RPL18AD, Large ribosomal subunit protein eL20w in Arabidopsis thaliana

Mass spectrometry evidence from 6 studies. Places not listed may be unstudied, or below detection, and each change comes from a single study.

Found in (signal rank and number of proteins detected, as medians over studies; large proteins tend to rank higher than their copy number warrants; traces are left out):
• seedling (Arabidopsis thaliana with Actinacidiphila bryophytorum): no. 400 of 2400 (1 study)
• seedling (Arabidopsis thaliana with Actinacidiphila cocklensis): no. 470 of 2400 (1 study)
• mature pollen: no. 1900 of 3700 (1 study)
• whole plant: no. 3000 of 7300 (2 studies, 1500 to 4500)

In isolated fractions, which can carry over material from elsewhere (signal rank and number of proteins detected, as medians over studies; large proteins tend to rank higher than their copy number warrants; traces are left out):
• seed, monosomes: no. 1200 of 6300 (1 study)

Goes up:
• seeds of Arabidopsis thaliana accession Col-0 | imbibed (48 h) vs after-ripened seeds, monosomal fraction | 2.4-fold (n=3)

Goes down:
• seeds of Arabidopsis thaliana accession Cvi-0 vs seeds of Arabidopsis thaliana accession Col-0 | Cvi-0 vs Col-0, imbibed seeds, monosomal fraction | 5.1-fold (n=3)

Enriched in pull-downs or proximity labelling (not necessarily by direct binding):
• oligo(dT) RNA interactome capture pull-downs from leaves of mature Arabidopsis thaliana Col-0 plants | UV crosslinked vs non-crosslinked oligo(dT) capture | quantified only in UV crosslinked (n=4)